Title: pyrE – Orotate phosphoribosyltransferase, Clostridioides difficile

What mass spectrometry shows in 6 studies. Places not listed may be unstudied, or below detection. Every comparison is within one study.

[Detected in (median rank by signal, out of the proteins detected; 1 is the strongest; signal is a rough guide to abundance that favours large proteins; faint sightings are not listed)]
- cultured cells: rank 190 of 1600 (3 studies, 180 to 450)
- cultured cells (Clostridioides difficile with Agathobacter rectalis): rank 290 of 1700 (1 study)
- spores: rank 480 of 1100 (1 study)

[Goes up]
- co-culture with Bifidobacterium longum (separated by transwell membrane, 10 h) vs monoculture, in Clostridioides difficile ATCC 9689 cells grown in RCM medium in a transwell bottom chamber: 1.5x (n=4)
- co-culture with Agathobacter rectalis vs mono-culture, in Clostridioides difficile 630 grown anaerobically in mGAM medium: 1.7x (n=4)
- spores vs vegetative cells, in spores of Clostridioides difficile 630 vs vegetative cells of Clostridioides difficile 630 grown in culture: 1.7x (n=3)